**Zymomonas mobilis ZMO1801 – Integration host factor subunit beta**

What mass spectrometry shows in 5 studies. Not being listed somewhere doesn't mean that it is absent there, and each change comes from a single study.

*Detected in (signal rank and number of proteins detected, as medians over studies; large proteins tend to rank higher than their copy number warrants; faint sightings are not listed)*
* cultured cells; no. 950 of 1500 (5 studies, 810 to 1000)

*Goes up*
* cell pellets of Zymomonas mobilis ZM4 expressing Caulobacter crescentus glycosyl hydrolase GH3 | cellobiose-adapted growth vs glucose growth | 3.3x (n=3)
* cell pellets of Zymomonas mobilis ZM4 expressing Caulobacter crescentus glycosyl hydrolase GH3 | sucrose-adapted growth vs glucose growth | 1.9x (n=3)
* Zymomonas mobilis ZM4 cells grown in rich medium with glucose | aerobic vs anaerobic growth, rich medium, stationary phase | 1.8x (n=3)
* anaerobic minimal-medium cultures of Zymomonas mobilis ZM4 grown on glucose | 6 h vs first sample during ammonium-limited shift to N2 fixation | 2x (n=3)
* Zymomonas mobilis ZM4 cultures grown anaerobically | 0.15 M isobutanol vs untreated minimal medium | 1.6x (n=4)

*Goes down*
* Zymomonas mobilis ZM4 cultures grown anaerobically | 100% hydrolysate vs minimal medium | 1.6x (n=3)